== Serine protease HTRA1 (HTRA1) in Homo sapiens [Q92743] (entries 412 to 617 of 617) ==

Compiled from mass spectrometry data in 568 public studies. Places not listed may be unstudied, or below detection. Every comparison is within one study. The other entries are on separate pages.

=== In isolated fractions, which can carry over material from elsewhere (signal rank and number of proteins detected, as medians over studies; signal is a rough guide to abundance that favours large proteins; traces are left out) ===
fibroblasts, organelles; rank 1200 of 6700 (1 study)
fetal cortex cerebroids, soluble ECM fraction; rank 760 of 2800 (1 study)
angular gyrus, sarkosyl-insoluble fraction; rank 1400 of 7500 (1 study)
colorectal cancer cell lines, culture medium; rank 1100 of 4100 (1 study)
lung cancer cell lines, culture medium; rank 1100 of 4100 (1 study)
SW480 cells, culture medium; rank 1400 of 5100 (1 study)
metastatic melanoma tissue, extracellular vesicles; rank 1600 of 6000 (1 study)
cerebral cortex, synaptoneurosomes; rank 1600 of 5400 (1 study)
glioblastoma cells, mitochondria-associated membranes; rank 2000 of 7500 (1 study)

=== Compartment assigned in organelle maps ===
dense cytosol; MRC-5 cells, fibroblasts
mitochondrion (UniProt gives cell membrane and secreted); NCI-H1975 cells
plasma membrane; SGBS preadipocytes
endoplasmic reticulum (UniProt gives cell membrane and secreted); iNeurons

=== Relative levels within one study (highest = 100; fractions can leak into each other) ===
central nervous system cancer cell lines 100, skin cancer cell lines 52, biliary tract cancer cell lines 38, thyroid cancer cells 36, down to pleura cancer cell lines 9
HCC1937 cells 100, BT-549 cells 89, HCC1569 cells 61, HCC1187 cells 56, down to SK-BR-3 cells 34
MDA-MB-157 cells 100, SUM149PT cells 35, MCF7 cells 28, BT-20 cells 20, down to HCC1143 cells 10
HCC2157 cells 100, MDA-MB-231 cells 54, HCC1937 cells 46, HCC1599 cells 39, down to SUM185PE cells 22
foreskin fibroblasts 100, induced pluripotent stem cells 8, embryoid bodies 6
foreskin fibroblasts 100, embryoid bodies 74, embryonic stem cells 40
foreskin fibroblasts 100, embryoid bodies 29, embryonic stem cells 18
COR-L24 cells 100, KYSE-270 cells 25
skull 100, vertebra 32, pelvis 10
RPE1 cells 100, HEK293T cells 5, U2OS cells 5, HCT116 cells 1
SNU-387 cells 100, SNU-182 cells 29, PH5CH hepatocytes 4, Huh7 cells 1, down to HuH-1 cells 1
HPAC cells 100, MIA PaCa-2 cells 24, AsPC-1 cells 11, SW1990 cells 7, down to PANC-1 cells 5
SNU-387 cells 100, SNU-182 cells 30, PH5CH-LTm cells 10, PH5CH cells 4, down to HuH-1 cells 1
CaOV3 cells 100, SK-OV-3 cells 13, OVSAHO cells 12, KURAMOCHI cells 12, down to IGROV1 cells 7
gastric tumor stroma 100, gastric tumor tissue immune cells 46
fractions of aorta: whole extract 100, anion exchange early peak 68, anion exchange late peak 32
fractions of aorta: heparin cation exchange peak 100, whole extract 21, anion exchange late peak 12
fractions of MDA-MB-231 cells: small extracellular vesicles 100, large extracellular vesicles 33, motile vesicles 9, blebbisomes 6

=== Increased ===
bleomycin (60 ug/mL, 72 h) vs DMSO control, in human A549 lung adenocarcinoma cells: 1.8-fold (n=5)
TGF-β1 (2 ng/ml, days 7-13) vs untreated, both at day 13, in primary human alveolar type 2 epithelial cells cultured in decellularized human lung slices (newly synthesized proteins): 3.9-fold (n=4)
Alzheimer's disease vs age-matched controls, in angular gyrus of human brain, sarkosyl-insoluble fraction: 2.3-fold (n=44)
osteogenic induction for 14 days vs growth medium (day 0), mock control cells, in human ASC/TERT1 adipose-derived mesenchymal stem cells carrying an empty vector: 30-fold (n=3)
osteogenic induction for 14 days vs growth medium (day 0), control shRNA cells, in human ASC/TERT1 adipose-derived mesenchymal stem cells carrying a control shRNA vector: 15-fold (n=3)
SARS-CoV-2 infection vs mock, in primary human brain astrocytes cultured from healthy cortical tissue: 1.5-fold (n=3)
third trimester vs first trimester, unassisted conception, in blood plasma of women with a live birth after infertility: 6.5-fold (n=4)
first postoperative day vs before surgery, in serum of patients undergoing elective major surgery: 3.6-fold (n=20)
adipogenic differentiation (14 days) vs undifferentiated, in human bone marrow-derived mesenchymal stromal cells expanded in culture: 2.7-fold (n=5)
active MSC-EV preparations vs platelet lysate EV control, in extracellular vesicles from conditioned medium of human bone marrow mesenchymal stromal cells vs extracellular vesicles prepared from unconditioned platelet lysate-supplemented culture medium: 59-fold (n=3)
c9+FTLD-TDP vs healthy control, in brain tissue from human donors: 1.6-fold (n=10)
day 43 vs day 0 of differentiation, in human cerebral organoids derived from stem cells: 1.6-fold (n=4)
day 70 vs day 0 of differentiation, in human cerebral organoids derived from stem cells: 2.3-fold (n=4)
day 120 vs day 0 of differentiation, in human cerebral organoids derived from stem cells: 3.3-fold (n=4)
1% O2 vs 20% O2 for 7 days, in primary human coronary artery endothelial cells cultured for 7 days: 2.6-fold (n=5)
neurons vs neural progenitor cells, in cortical neurons differentiated from human induced pluripotent stem cells vs neural progenitor cells differentiated from human induced pluripotent stem cells: quantified only in Neurons (n=6)
cortical organoids (IDMA medium) vs undifferentiated iPSCs, in 10-week cortical organoids differentiated from human induced pluripotent stem cells vs human induced pluripotent stem cells (UCLiOO017-A-1 line): 39-fold (n=3)
cortical organoids (BrainPhys medium) vs undifferentiated iPSCs, in 10-week cortical organoids differentiated from human induced pluripotent stem cells vs human induced pluripotent stem cells (UCLiOO017-A-1 line): 21-fold (n=3)
14 days of differentiation (PBS) vs undifferentiated, in human neural stem cells differentiated in culture for 14 days vs human neural stem cells in culture: quantified only in PBS (n=3)
30 days of differentiation vs undifferentiated stem cells, in human neocortex-derived neuroepithelial stem cell cultures: 3.7-fold (n=3)
60 days of differentiation vs undifferentiated stem cells, in human neocortex-derived neuroepithelial stem cell cultures: 6.9-fold (n=3)
90 days of differentiation vs undifferentiated stem cells, in human neocortex-derived neuroepithelial stem cell cultures: 4.1-fold (n=3)
120 days of differentiation vs undifferentiated stem cells, in human neocortex-derived neuroepithelial stem cell cultures: 13-fold (n=2)
embryoid body differentiation vs undifferentiated stem cells, in embryoid bodies differentiated from human H9 embryonic stem cells vs human H9 embryonic stem cells: 1.8-fold (n=3)
embryoid body differentiation vs undifferentiated stem cells, in embryoid bodies differentiated from human HS980 embryonic stem cells vs human HS980 embryonic stem cells: 1.6-fold (n=3)
cerebral amyloid angiopathy vs non-demented controls (Braak 0-3), in frontal cortex tissue homogenates from human donors: 2.5-fold (n=5)
dense deposit disease vs C3 glomerulonephritis, in laser-microdissected glomeruli from formalin-fixed kidney biopsies of people: 2.6-fold (n=12)
YRDC knockdown vs control knockdown, both in high threonine medium, in human GSC456 glioblastoma stem cells: 3-fold (n=4)
ferric ammonium citrate vs vehicle, in human HEK-293 cells: 2.1-fold (n=3)
middle-dose deoxynivalenol vs DMSO vehicle, in differentiated human HepaRG hepatocyte-like cells: 1.9-fold (n=4)
high-dose deoxynivalenol vs DMSO vehicle, in differentiated human HepaRG hepatocyte-like cells: 3.8-fold (n=4)
serum-free substitute vs fetal bovine serum at seeding, 3 weeks culture, in 3D spheroids of primary human hepatocytes: 1.7-fold (n=4)
simvastatin (25 µM, 48 h) vs vehicle control, in human HepG2 cells: 3.7-fold (n=3, technical repeats)
10 mM FAC with copper vs untreated, in human Huh7 hepatoma cells: 1.6-fold (n=4)
replicative senescent vs proliferative, in NP-40-insoluble fraction of human IMR90 lung fibroblasts: 1.9-fold (n=4)
replicative senescent vs proliferative, both ATP-supplemented, in NP-40-insoluble fraction of human IMR90 lung fibroblasts: 2-fold (n=4)
replicative senescent vs proliferative, in total lysate of human IMR90 lung fibroblasts: 1.5-fold (n=4)
Ngn2-induced neurons (18 days) vs hiPSCs, in human hiPSC-derived Ngn2-induced neurons vs human hiPSCs: 37-fold (n=2)
day 14 of neuronal induction vs undifferentiated iPSCs, in human iPSC-derived cells carrying doxycycline-inducible NGN2, cultured feeder-free: 7.7-fold (n=3)
day 60 vs day 5 of maturation, wild type, in human iPSC-derived cardiomyocytes: 69-fold (n=3)
day 60 vs day 5 of maturation, cTnC D65A mutant, in human iPSC-derived cardiomyocytes: 83-fold (n=3)
iPSC-derived endothelial cells (day 21) vs undifferentiated iPSCs, in human iPSC-derived endothelial cells vs human induced pluripotent stem cells: 16-fold (n=3)
H1N1 (MOI 5, 48 h) vs mock infection, in human iPSC-derived (KOLF2.1J) neurons differentiated for 21 days: 1.6-fold (n=3)
apical-out suspension culture vs Matrigel culture, both in differentiation medium for 6 days, in human jejunal enteroids derived from adult stem cells: 5.9-fold (n=4)
TGF-β1 (24 h) vs untreated, in culture medium of human kidney PDGFRβ+ mesenchymal cells: 1.6-fold (n=3)
TGF-β1 (48 h) vs untreated, in culture medium of human kidney PDGFRβ+ mesenchymal cells: 2-fold (n=3)
TGF-β1 (72 h) vs untreated, in culture medium of human kidney PDGFRβ+ mesenchymal cells: 2.4-fold (n=3)
TGF-β1 (96 h) vs untreated, in culture medium of human kidney PDGFRβ+ mesenchymal cells: 2.5-fold (n=3)
differentiation day 1 (24 h) vs proliferating myoblasts (day -1), in immortalized human KM155C25 skeletal muscle satellite cells: 1.7-fold (n=3)
differentiation day 2 (48 h) vs proliferating myoblasts (day -1), in immortalized human KM155C25 skeletal muscle satellite cells: 1.7-fold (n=3)
differentiation day 3 (72 h) vs proliferating myoblasts (day -1), in immortalized human KM155C25 skeletal muscle satellite cells: 1.5-fold (n=3)
differentiation day 4 (96 h) vs proliferating myoblasts (day -1), in immortalized human KM155C25 skeletal muscle satellite cells: 1.3-fold (n=3)
hepatocellular carcinoma tumor vs adjacent non-tumorous liver, in immune cell-depleted cell pellets (tumor, hepatocyte and stromal cells) from liver tissue of patients with hepatocellular carcinoma: 2.2-fold (n=29)
lung tumor vs normal tumor-adjacent tissue, in lung tissue of non-small cell lung cancer patients: 2.2-fold (n=25)
TGFb vs serum-free medium alone, in human LX2 hepatic stellate cells: 1.9-fold (n=3)
TGF-β1 vs untreated, in conditioned medium of human LX-2 hepatic stellate cell line: 1.9-fold (n=4)
co-culture with neural progenitor cells vs spheroids alone, in human MCF-7 breast cancer cells FACS-sorted from 3D spheroids: 2.1-fold (n=4)
human plasma-like medium vs conventional DMEM, both in 2D culture, in human MCF-7 breast cancer cells: 1.5-fold (n=4)
long-term estrogen-deprived (LTED) vs parental, both serum-starved and unstimulated, in human MCF7 breast cancer cells: quantified only in LTED 0 min (n=3)
day 10 vs day 1 of differentiation, without IGF1, in primary human myotubes differentiated in culture from skeletal muscle myoblasts in serum-free medium: 2.4-fold (n=4)
TGF-beta (24 h) vs unstimulated, in human NCI-H1975 lung carcinoma cells: 1.7-fold (n=3)
ONECUT2 induction with doxycycline vs uninduced, in human NCI-H510 small cell lung cancer cells with doxycycline-inducible ONECUT2: 2.6-fold (n=4)
3D neurosphere culture vs 2D monolayer culture, in iPSC-derived neural stem cells from human donors: 2.5-fold (n=5)
RMC-7977 (168 h) vs DMSO, in human PANC-1 pancreatic cancer cells: 2.8-fold (n=3)
fragile X syndrome vs control, in neurons differentiated from human pluripotent stem cells: 1.5-fold (n=4)
signet ring carcinoma cells vs non-cancerous epithelial cells, in laser-microdissected cells from formalin-fixed prostate tissue of a patient with signet ring cell carcinoma: 5.9-fold (n=3)
day 3 vs day 0 of neuronal induction, 2D culture, in human ReNcell neural stem cells differentiated into neurons: 2.2-fold (n=2)
day 8 vs day 0 of neuronal induction, 2D culture, in human ReNcell neural stem cells differentiated into neurons: 3.4-fold (n=2)
day 18 vs day 0 of neuronal induction, 2D culture, in human ReNcell neural stem cells differentiated into neurons: 9.5-fold (n=2)
day 3 vs day 0 of neuronal induction, 3D culture, in human ReNcell neural stem cells differentiated into neurons: 2.5-fold (n=2); this study has 2 more such comparisons
palbociclib alone (enlarged) vs palbociclib plus Torin1 for 6 days, in human RPE1 cells arrested in G1 with palbociclib: 1.7-fold (n=3)
FT671 vs DMSO, undifferentiated, in human SH-SY5Y neuroblastoma cells: quantified only in Undiff FT671 (n=3)
primary ciliary dyskinesia vs cystic fibrosis before therapy, in sputum of adults and adolescents: 3.3-fold (n=29)
primary ciliary dyskinesia vs cystic fibrosis on elexacaftor/tezacaftor/ivacaftor therapy, in sputum of adults and adolescents: 3-fold (n=29)
Pladienolide B (1.5 nM, 48 h) vs untreated, in human SW620 colorectal adenocarcinoma cells: 1.4-fold (n=3)
day 90 vs day 60, in intact dorsal forebrain-enriched telencephalic organoids grown from human H9 embryonic stem cells: 1.5-fold (n=3)
early-onset Alzheimer's disease vs age-matched cognitively unimpaired younger controls, in post-mortem middle temporal lobe grey matter from human donors: 2.9-fold (n=11)
late-onset Alzheimer's disease vs age-matched cognitively unimpaired older controls, in post-mortem middle temporal lobe grey matter from human donors: 1.8-fold (n=31)
TBXT-inhibiting DARPin D4 vs control DARPin E3_5, both with non-targeting sgRNA, in human UM-Chor1 chordoma cells expressing Cas9: 1.6-fold (n=3)
stage T2-T3 grade 3 vs stage Ta grade 1 tumours, in urothelial bladder cancer tissue from patients: 5.6-fold (n=6)
CKD stage 3 vs healthy controls, in urine of adult people: 3.9-fold (n=6)
CKD stage 5 vs healthy controls, in urine of adult people: 5.2-fold (n=6)
reconditioning with whole blood vs decellularized, in tissue-engineered human veins: 1.4-fold (n=15)
aging vs control, in human WI-38 fibroblast cells: 4.4-fold

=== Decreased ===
22Rv1 prostate cancer cells vs benign RWPE-1 cells, both in MEM, in human 22Rv1 prostate cancer cells vs human RWPE-1 benign prostate epithelial cells: 22-fold (n=3)
bone metastatic 786-O BM vs parental 786-O luc, in extracellular vesicles from culture supernatant of human 786-O luciferase-expressing renal cell carcinoma cells: 2.6-fold (n=3)
tubercidin vs DMSO, SARS-CoV-2 infected, in human A549-ACE2 cells: 1.8-fold (n=4)
prototypic OROV BeAn infection vs mock, in brain organoids derived from human induced pluripotent stem cells: 1.6-fold (n=3)
SARS-CoV-2 infection vs mock, both vehicle-treated, in primary normal human bronchial epithelial cells (NHBE) grown in culture: 1.5-fold (n=6)
BT-549 triple-negative breast cancer cells vs non-tumorigenic MCF-10A cells, in human BT-549 breast cancer cells vs human MCF-10A breast epithelial cells: 8.6-fold (n=9)
complicated lesion vs atheromatous plaque, in human carotid artery tissue: quantified only in Atheroma (n=5)
subarachnoid hemorrhage vs control, in cerebrospinal fluid from human patients: 1.8-fold (n=4)
rosiglitazone vs solvent control, in adipocytes differentiated in culture from stromal vascular fraction cells of human subcutaneous adipose tissue: 1.5-fold (n=7)
Q-VD-OPh vs DMSO vehicle, in normal human epidermal keratinocytes cultured from neonatal foreskin: 2.3-fold (n=3)
BI03058451 (1 µM, 24 h) vs DMSO, in human HEK293 cells: 1.6-fold (n=3)
cycloheximide (100 µg/ml, 24 h) vs DMSO, in human HEK293 cells: 1.6-fold (n=3)
CC-885 (1 µM, 24 h) vs DMSO, in human HEK293 cells: 1.5-fold (n=3)
hypoxia (1% O2, 1 week) vs normoxia (21% O2), in human HEK293 wild-type cells: 2.2-fold (n=3)
5 µM tebufenpyrad (24 h) vs DMSO solvent control, in culture medium of differentiated human HepaRG cells: 4-fold (n=3)
10 µM tebufenpyrad (24 h) vs DMSO solvent control, in culture medium of differentiated human HepaRG cells: 12-fold (n=3)
10 µM tebufenpyrad vs DMSO solvent control, 24 h, in culture medium of differentiated human HepaRG cells: 4.3-fold (n=3)
testosterone, follistatin and myokine cocktail combined vs untreated, in human embryonic stem cell-derived skeletal muscle myotubes (GENEA016 line) differentiated in culture: 2.4-fold (n=3)
follistatin vs untreated, in human embryonic stem cell-derived skeletal muscle myotubes (GENEA016 line) differentiated in culture: 2.2-fold (n=3)
HCMV infection (72 h) vs mock, in ZAP knockout cells, in human HFF-1 foreskin fibroblasts: 2.1-fold (n=4)
monkeypox virus infection (24 h) vs mock infection (24 h), in human HFF-1 foreskin fibroblast cells: 2.5-fold (n=5)
NCGC-6782 (1 µM, 24 h) vs DMSO, in human HT-1080 cells: 3.5-fold (n=4)
Inflachromene (5 days) vs untreated, in proliferative early-passage human IMR90 lung fibroblasts: 1.8-fold (n=3)
8 uM Bortezomib (4 h) vs untreated, senescent cells, in human IMR90 lung fibroblasts: 1.8-fold (n=4)
day 1 vs day 0 of neuronal differentiation, in H9 human embryonic stem cells differentiating into induced neurons by NGN2 induction: 1.4-fold (n=2)
day 2 vs day 0 of neuronal differentiation, in H9 human embryonic stem cells differentiating into induced neurons by NGN2 induction: 1.6-fold (n=2)
day 4 vs day 0 of neuronal differentiation, in H9 human embryonic stem cells differentiating into induced neurons by NGN2 induction: 1.5-fold (n=2)
day 8 vs day 0 of neuronal differentiation, in H9 human embryonic stem cells differentiating into induced neurons by NGN2 induction: 2.1-fold (n=2); this study has 2 more such comparisons
iPSC 201B7 vs parental dermal fibroblasts, in human induced pluripotent stem cells 201B7 vs human dermal fibroblasts HDF1388 in culture: 82-fold (n=3)
aneurysm tissue without thrombus vs control aorta, in infrarenal abdominal aorta tissue from human adults: 2.3-fold (n=5)
TNFα and IL-1β stimulation (14 days) vs unstimulated, in small extracellular vesicles from the supernatant of human iPSC-derived astrocytes: 6.6-fold (n=5)
day 34 vs day 22 of differentiation, in kidney organoids differentiated from human induced pluripotent stem cells: 6.9-fold (n=3)
hepatocellular carcinoma vs intrahepatic cholangiocarcinoma on normal liver, in fresh-frozen tumour tissue from patients with liver or bile duct cancers: 6.5-fold (n=6)
LNCaP prostate cancer cells vs benign RWPE-1 cells, both in MEM, in human LNCaP prostate cancer cells vs human RWPE-1 benign prostate epithelial cells: quantified only in RWPE-1 MEM (n=3)
doxycycline-induced expanded PABPN1 (Ala16) vs vehicle, in soluble nuclear fraction of human MB135 myoblasts with inducible PABPN1 Ala16: 2.2-fold (n=3)
STARD7 shRNA knockdown vs control shRNA, in human MCF7 breast cancer cells: 1.7-fold (n=3)
cisplatin-resistant vs cisplatin-sensitive, in human MDA-MB-231 triple-negative breast cancer cells: 1.6-fold (n=3)
palbociclib (7 days) vs DMSO, in serum-free culture medium of human MDA-MB-231 breast cancer cells: 1.7-fold (n=3)
Melbourne Medium vs conventional DMEM, both in 2D culture, in human MDA-MB-231 breast cancer cells: 1.7-fold (n=4)
TR-57 (150 nM, 48 h) vs DMSO vehicle, in human MDA-MB-231 triple-negative breast cancer cells: 1.7-fold (n=11)
MDA-MB-231 triple-negative breast cancer cells vs non-tumorigenic MCF-10A cells, in human MDA-MB-231 breast cancer cells vs human MCF-10A breast epithelial cells: 11-fold (n=9)
IGF1 supplementation vs none, day 8 of differentiation, in primary human myotubes differentiated in culture from skeletal muscle myoblasts in serum-free medium: 1.5-fold (n=4)
IGF1 supplementation vs none, day 9 of differentiation, in primary human myotubes differentiated in culture from skeletal muscle myoblasts in serum-free medium: 1.6-fold (n=4)
IGF1 supplementation vs none, day 10 of differentiation, in primary human myotubes differentiated in culture from skeletal muscle myoblasts in serum-free medium: 1.7-fold (n=4)
IFN-γ (24 h) vs no IFN-γ, both with PTP4A1 siRNA, in human NCI-H1944 lung adenocarcinoma cells: 1.5-fold (n=3)
IFN-γ (48 h) vs no IFN-γ, both with PTP4A1 siRNA, in human NCI-H1944 lung adenocarcinoma cells: 1.4-fold (n=3)
SHP099 vs DMSO, in conditioned medium of human pancreatic stellate cells: 1.6-fold (n=3)
PC3 prostate cancer cells vs benign RWPE-1 cells, both in MEM, in human PC3 prostate cancer cells vs human RWPE-1 benign prostate epithelial cells: 12-fold (n=3)
compound T (48 h) vs DMSO, in human PC3 cells: quantified only in PC3 DMSO (n=3)
diclofenac (6 h) vs untreated, in primary human hepatocytes in culture: 1.6-fold (n=3)
12 h after enzymatic dissociation vs undissociated monolayer, in human induced pluripotent stem cell-derived retinal pigment epithelium monolayers: 3-fold (n=3)
48 h after enzymatic dissociation vs undissociated monolayer, in human induced pluripotent stem cell-derived retinal pigment epithelium monolayers: 2.5-fold (n=3)
10 µM TBBPS vs DMSO (4 days), in in vitro differentiated human SGBS adipocytes: 1.7-fold (n=4)
10 µM TCBPS vs DMSO (4 days), in in vitro differentiated human SGBS adipocytes: 1.8-fold (n=4)
rosiglitazone vs DMSO (8 days), in in vitro differentiated human SGBS adipocytes: 1.5-fold (n=3)
10 µM TBBPS vs DMSO (8 days), in in vitro differentiated human SGBS adipocytes: 1.6-fold (n=4)
differentiation for 10 days vs undifferentiated, wild type, in human SH-SY5Y neuroblastoma cells: 4.2-fold (n=3)
2 days after wounding vs 1 day after wounding, in full-thickness skin biopsies from leg wounds of healthy older adults: 1.6-fold (n=14)
7 days after wounding vs 1 day after wounding, in full-thickness skin biopsies from leg wounds of healthy older adults: 2-fold (n=14)
periprosthetic joint infection vs non-infectious arthroplasty failure, in sonicate fluid from arthroplasty components removed at revision surgery from people: 7.7-fold (n=24)
temozolomide for 6 days vs untreated, in human U251 glioblastoma cells under continuous temozolomide treatment: 2.6-fold (n=5)
temozolomide for 21 days vs untreated, in human U251 glioblastoma cells under continuous temozolomide treatment: 1.6-fold (n=5)
32 °C vs 37 °C in non-silencing control cells, in human U-2 OS osteosarcoma cells: 3.8-fold (n=4)
32 °C vs 37 °C in CPSF6 knockdown cells, in human U-2 OS osteosarcoma cells: 3.6-fold (n=4)
recipients 4 weeks after transplantation vs donors before transplantation, in urine of people in living kidney transplantation: 2.6-fold (n=23)

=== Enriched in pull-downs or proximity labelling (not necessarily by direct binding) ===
AHA-labeled newly synthesized protein enrichment vs methionine-only negative control, both untreated, in newly synthesized proteins enriched by click chemistry from culture medium of human A375 melanoma cells: quantified only in AHA control (n=4)
HA-SARS-CoV-2 ORF3 pull-down vs control pull-down, in anti-HA pull-downs from human A549 cells expressing HA-tagged viral proteins: 2.3-fold (n=4)
TMEM98-BirA* pull-down vs BirA* alone, in streptavidin pull-downs of biotinylated proteins from human ARPE-19 cells stably expressing BirA* fusions: 14-fold (n=3)
STAT1-TurboID vs TurboID-GFP, both with IFN-α2 for 20 min, in streptavidin pull-downs of biotinylated proteins from human MRC-5/hTERT lung fibroblasts expressing TurboID fusions: quantified only in STAT1 20 min (n=3)
PLAU pull-down vs BSA control, in streptavidin pull-downs of glycan-crosslinked ligand-receptor complexes from human pancreatic stellate cells (PSC line): 10-fold (n=3)
3D spheres enriched for cancer stem cells vs adherent 2D culture, in primary high-grade serous ovarian cancer cells derived from patient ascites and cultured ex vivo: 3.4-fold (n=10)
endocytosed biotinylated capture vs control capture, normoxia, in streptavidin pull-downs from human U87MG glioma cells: 3.7-fold (n=3)
endocytosed biotinylated capture vs control capture, hypoxia, in streptavidin pull-downs from human U87MG glioma cells: 3.1-fold (n=3)

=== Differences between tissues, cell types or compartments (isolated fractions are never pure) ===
primary adipocytes vs stromal vascular fraction, in Homo sapiens: 4-fold lower (n=7)
anion exchange late peak vs protein extract, in guanidine-HCl extracts of thoracic aortic aneurysm tissue from patients: 2-fold lower (n=4)
anion exchange late peak vs early peak, in guanidine-HCl extracts of thoracic aortic aneurysm tissue from patients: 1.9-fold lower (n=3)
heparin cation exchange peak vs protein extract, in guanidine-HCl extracts of thoracic aortic aneurysm tissue from patients: 3.7-fold higher (n=4)
CAF secretome vs colorectal cancer cell secretome, in Homo sapiens culture medium: 2.1-fold higher (n=9)
P1 subpopulation vs unfractionated bulk sEVs, in Homo sapiens cardiac progenitor cells extracellular vesicles: 2.2-fold lower (n=4)
P1 vs P2 subpopulation, in small extracellular vesicles from human cardiac progenitor cell cultures, SEC-separated: 2.1-fold lower (n=4)
extracellular vesicles vs input CSF, in Homo sapiens cerebrospinal fluid: 14-fold higher (n=2, technical repeats)
fibroblasts vs iPSCs, in Homo sapiens: 12-fold higher (n=3)
foreskin fibroblasts vs H9 embryonic stem cells, in Homo sapiens: 2.5-fold higher (n=3)
foreskin fibroblasts vs HS980 embryonic stem cells, in Homo sapiens: 5.4-fold higher (n=3)
tumor cell regions vs cancer-associated fibroblast regions, in Homo sapiens: quantified only in CAFs (n=3)
KURAMOCHI vs CAOV3 cells, in Homo sapiens: 7.2-fold lower (n=6)
MoVes vs small EVs, in extracellular vesicles from human MDA-MB-231 breast cancer cells: 11-fold lower (n=3)
stroma vs tumor epithelium, in Homo sapiens: 5.3-fold higher (n=15)
skull vs pelvis, in Homo sapiens: 6.6-fold higher (n=15)
subacromial bursa vs supraspinatus tendon, in Homo sapiens: 7.1-fold lower (n=7)
synovial fluid vs blood plasma, in Homo sapiens: 22-fold higher (n=9)